**Fbp1 (Fructose-1,6-bisphosphatase 1), Rattus norvegicus**

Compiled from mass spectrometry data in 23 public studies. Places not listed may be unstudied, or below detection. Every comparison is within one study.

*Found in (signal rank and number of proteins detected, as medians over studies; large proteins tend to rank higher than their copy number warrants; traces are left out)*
• kidney: rank 61 of 4000 (6 studies, 19 to 240)
• liver: rank 56 of 3000 (14 studies, middle half 41 to 100)
• kidney tubules: rank 120 of 5900 (1 study)
• spermatids: rank 170 of 4200 (1 study)
• primary hepatocytes: rank 120 of 2200 (1 study)
• urine: rank 120 of 1900 (1 study)
• glomerulus: rank 280 of 6200 (1 study)
• spermatocytes: rank 260 of 4300 (1 study)
• skeletal muscle: rank 220 of 2600 (2 studies, 110 to 330)
• liver microtissues: rank 410 of 880 (1 study)
• testis: rank 770 of 3000 (4 studies, 120 to 1200)
• Sertoli cells: rank 1100 of 4400 (1 study)

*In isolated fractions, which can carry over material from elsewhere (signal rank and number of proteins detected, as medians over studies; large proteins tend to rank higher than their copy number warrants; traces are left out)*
• outer renal cortex, depleted of abundant proteins: rank 8 of 1500 (1 study)
• juxtamedullary renal cortex, depleted of abundant proteins: rank 10 of 1500 (1 study)
• primary hepatocytes, culture medium: rank 47 of 720 (1 study)
• liver, microsomes: rank 330 of 5400 (1 study)

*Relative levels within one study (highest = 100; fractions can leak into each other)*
• kidney 100, liver 81, skeletal muscle 61, testis 10, down to lung 2
• kidney 100, skeletal muscle 22, testis 12, lung 1

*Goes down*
• colonic epithelial cells isolated from male Wistar Munich rats; bile acid diet (1% w/w, 10 days) vs control diet: 1.5-fold (n=5)

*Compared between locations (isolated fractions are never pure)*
• Rattus norvegicus; brain vs liver: quantified only in liver (n=3)
• Rattus norvegicus; kidney vs lung: 44-fold higher (n=8, technical repeats)
• Rattus norvegicus; kidney vs liver: 1.5-fold higher (n=3)
• Rattus norvegicus; tubules vs glomeruli, after ex vivo perifusion: 3.5-fold higher (n=3)
• Rattus norvegicus; liver vs brain: 7.7-fold higher (n=8, technical repeats)
• Rattus norvegicus; lung vs kidney: 230-fold lower (n=4)
• Rattus norvegicus; skeletal muscle vs heart: 25-fold higher (n=8, technical repeats)
• Rattus norvegicus; leg muscle vs kidney: 4-fold lower (n=4)
• Rattus norvegicus; testis vs liver, both fresh frozen: 5.2-fold lower (n=4)
• Rattus norvegicus; testis vs kidney: 7.8-fold lower (n=4)
• Rattus norvegicus; testis vs liver: 4.8-fold lower (n=3)